## Ghdc (GH3 domain-containing protein), Mus musculus

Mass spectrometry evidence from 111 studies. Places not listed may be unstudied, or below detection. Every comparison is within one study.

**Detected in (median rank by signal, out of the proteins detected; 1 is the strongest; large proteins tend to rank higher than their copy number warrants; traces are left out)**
- Paneth cells (Mus musculus with Salmonella enterica); #1500 of 4600 (1 study)
- Paneth cells; #1600 of 4600 (1 study)
- dorsal root ganglion; #2400 of 7600 (2 studies, 2000 to 2800)
- liver-recruited macrophages; #1900 of 4600 (1 study)
- Neuro-2a cells; #2300 of 6900 (3 studies, 2300 to 4000)
- brain endothelial cells; #2300 of 5500 (3 studies, 2000 to 3900)
- MIN6 cells; #3100 of 8300 (1 study)
- GT1-7 cells; #2300 of 4200 (1 study)
- cardiomyocytes; #2600 of 5500 (1 study)
- microglia; #3200 of 7000 (5 studies, 1900 to 4000)
- NSC-34 cells; #3100 of 6300 (1 study)
- visceral adipose tissue; #3700 of 8700 (1 study)
- spinal cord macrophages; #3600 of 8400 (1 study)
- gonadal white adipocytes; #3500 of 7600 (1 study)
- hepatocytes; #3400 of 7100 (2 studies, 2700 to 4100)
- subcutaneous adipose tissue; #3800 of 8700 (1 study)
- right atrium; #3100 of 5500 (2 studies, 2900 to 3200)
- mini-oocytes; #3200 of 6000 (1 study)
- cortical astrocytes; #3400 of 6500 (1 study)
- retina; #3700 of 7500 (2 studies, 3000 to 4400)
- kidney; #3300 of 6200 (8 studies, middle half 3300 to 3800)
- macrophages; #3200 of 5500 (2 studies, 2500 to 3900)
- brown adipose tissue; #3400 of 6100 (3 studies, 2300 to 3900)
- left atrium; #3200 of 5300 (2 studies, 2800 to 3500)
- skeletal muscle; #3400 of 5900 (2 studies, 1700 to 5000)
- diaphragm; #3500 of 6100 (1 study)
- full-grown oocytes; #2900 of 4200 (1 study)
- spinal cord stem cell cultures; #4000 of 7700 (1 study)
- embryonic fibroblasts; #4000 of 7700 (5 studies, 2500 to 5200)
- forebrain; #4000 of 7600 (1 study)
- N9 microglia; #3600 of 6300 (1 study)
- calvarial osteoblasts; #3200 of 4800 (1 study)
- thoracic aorta; #4100 of 7900 (1 study)
- peritoneal macrophages; #3800 of 6800 (1 study)
- liver; #3800 of 6400 (19 studies, middle half 3200 to 4000)
- NIH-3T3 cells; #3900 of 6800 (1 study)
- pancreas; #4100 of 7400 (2 studies, 3700 to 4400)
- colon epithelial cells; #3800 of 6200 (2 studies, 2500 to 5100)
- striatum; #4100 of 7200 (2 studies, 2400 to 5800)
- liver sinusoidal endothelial cells; #3900 of 6500 (1 study)
- pancreatic islets; #4200 of 7200 (4 studies, 3600 to 4900)
- γδT17 cells; #3900 of 6100 (1 study)
- lung fibroblasts; #4300 of 7100 (1 study)
- podocytes; #4400 of 7400 (1 study)
- fibroblasts; #4500 of 7900 (1 study)
- bone marrow-derived macrophages; #4100 of 6300 (3 studies, 3900 to 4100)
- sciatic nerve; #4400 of 7000 (3 studies, 4300 to 4500)
- embryonic stem cells; #3900 of 5700 (1 study)
- ML-1 cells; #4400 of 7000 (1 study)
- proximal colon; #4100 of 5900 (1 study)
- B cells; #4100 of 6000 (1 study)
- kidney tubules; #4400 of 6600 (1 study)
- hippocampus; #4900 of 8400 (1 study)
- thalamus; #5100 of 8800 (1 study)
- lung; #5200 of 9100 (3 studies, 3300 to 6300)
- epididymal white adipose tissue; #4500 of 6700 (2 studies, 4100 to 4900)
- stomach; #4900 of 7700 (1 study)
- glomeruli; #5500 of 9700 (1 study)
- BV-2 cells; #5100 of 8100 (1 study)
- CD8+ T cells; #5000 of 7700 (1 study)
- cultured microglia; #4800 of 7000 (1 study)
- brain; #6100 of 10000 (2 studies, 5300 to 7000)
- cerebral cortex; #5900 of 8600 (1 study)
- colon; #6000 of 8800 (1 study)

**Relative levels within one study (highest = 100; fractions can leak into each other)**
- microglia 100, BV-2 cells 35, cultured microglia 25
- kidney 100, liver 64, brain 40

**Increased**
- Myc knockout vs control [splenic follicular B cells from mice, sorted and activated in culture with anti-IgM and IL-4 for 24 h]: 1.5-fold (n=3)
- CD3/CD28 activation for 24 h vs non-stimulated, empty vector [primary CD4+ T cells from mice transduced with an empty vector]: 1.7-fold (n=4)
- CD3/CD28 activation for 48 h vs non-stimulated, empty vector [primary CD4+ T cells from mice transduced with an empty vector]: 2.1-fold (n=4)
- CYLD-deficient vs wild-type, day 3 of reprogramming [mouse embryonic fibroblasts and early iPSC colonies during reprogramming with Yamanaka factors]: 1.7-fold (n=3)
- CYLD-deficient vs wild-type, day 4 of reprogramming [mouse embryonic fibroblasts and early iPSC colonies during reprogramming with Yamanaka factors]: 1.6-fold (n=3)
- Ctu1 knockout vs control, both with 50 nM rapamycin [mouse EPP2 pancreatic cancer cells with doxycycline-induced Cas9]: 2.1-fold (n=5)
- Elp3 knockout vs control, both with 50 nM rapamycin [mouse EPP2 pancreatic cancer cells with doxycycline-induced Cas9]: 2.1-fold (n=5)
- 50 nM rapamycin (40 h) vs DMSO in Ctu1 knockout cells [mouse EPP2 pancreatic cancer cells with doxycycline-induced Cas9]: 1.9-fold (n=5)
- 50 nM rapamycin (40 h) vs DMSO in Elp3 knockout cells [mouse EPP2 pancreatic cancer cells with doxycycline-induced Cas9]: 1.9-fold (n=5)
- Rbm20-R636Q homozygous (DCM) vs wild type, both given PBS [hearts of mice]: 1.4-fold (n=4)
- 4 weeks vs 1 week of age [kidney of C57BL/6J mice]: 3.3-fold (n=10)
- DEN-induced tumor vs nontumor tissue of DEN-treated mice [mitochondria isolated from liver of adult C3H/HeJ mice]: 1.9-fold (n=9)
- hepatocyte-specific Atg7 knockout vs control [cytoplasmic fraction of livers from 3-month-old C57BL/6 mice]: 5.1-fold
- hepatocyte Atg7 knockout with p62 S351A vs control [cytoplasmic fraction of livers from 3-month-old C57BL/6 mice]: 4.5-fold
- hepatocyte Atg7 knockout with p62 T352A vs control [cytoplasmic fraction of livers from 3-month-old C57BL/6 mice]: 2.6-fold
- 4 weeks vs 1 week of age [spleen of C57BL/6J mice]: 2.5-fold (n=10)
- high-fat diet vs control diet [subcutaneous white adipose tissue of adult male C57BL/6 mice]: 1.7-fold (n=6)
- pathogenic Th2 (TSLP + anti-GITR) vs classical Th2 polarisation, in HDAC1 knockout cells [in vitro polarised CD4+ T cells from spleen and lymph nodes of mice]: 1.4-fold (n=4)

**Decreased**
- LPS + IL-4 stimulation vs naive [primary B cells from mouse lymph nodes, activated in culture]: 2.7-fold (n=3)
- activated vs naive [primary B cells from mouse lymph nodes]: 14-fold (n=3)
- LPS and IL-4 (24 h) vs naive [CD19+ B cells sorted from lymph nodes of adult C57BL/6 mice]: 2-fold (n=3)
- anti-CD40 (40 h) vs naive [B cells purified from lymph nodes of adult C57BL/6 mice]: 5.5-fold (n=3)
- anti-CD40 + IL-4 (40 h) vs naive [B cells purified from lymph nodes of adult C57BL/6 mice]: 5.1-fold (n=3)
- anti-IgM (40 h) vs naive [B cells purified from lymph nodes of adult C57BL/6 mice]: 20-fold (n=3)
- anti-IgM + anti-CD40 (40 h) vs naive [B cells purified from lymph nodes of adult C57BL/6 mice]: 28-fold (n=3); this study has 2 more such comparisons
- day 3 vs day 0 of reprogramming, wild-type [mouse embryonic fibroblasts and early iPSC colonies during reprogramming with Yamanaka factors]: 2.3-fold (n=3)
- CCl4 vs olive oil control [liver of male C57BL/6 mice]: 2-fold (n=3)
- p62 T352A knock-in vs p62 wild type, both with hepatocyte Atg7 knockout [cytoplasmic fraction of livers from 3-month-old C57BL/6 mice]: 2-fold

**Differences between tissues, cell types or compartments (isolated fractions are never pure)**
- isolated brain endothelial cells vs full brain tissue [Mus musculus]: 6.3-fold higher (n=4)
- kidney vs brain [Mus musculus]: 2.5-fold higher (n=2)
- right atrium vs right ventricle [heart tissue of mice]: 2-fold higher (n=3)